PA5470 Probable peptide chain release factor, Pseudomonas aeruginosa

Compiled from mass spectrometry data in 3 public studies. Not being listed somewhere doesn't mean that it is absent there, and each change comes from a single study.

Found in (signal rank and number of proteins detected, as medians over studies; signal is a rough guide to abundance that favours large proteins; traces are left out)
- cultured cells (Pseudomonas aeruginosa with Pseudomonas phage phiKZ); #1900 of 2700 (1 study)

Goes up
- oxaborole-resistant mutant 5 vs wild type, in Pseudomonas aeruginosa cultured in LB medium to early stationary phase: 1.7× (n=4)
- 60 min vs 0 min after spectinomycin, in wild type, in Pseudomonas aeruginosa PAO1 cells grown in LB: 2.1× (n=3)
- 60 min vs 0 min after spectinomycin, in lon disruption mutant, in Pseudomonas aeruginosa PAO1 cells grown in LB: 1.9× (n=3)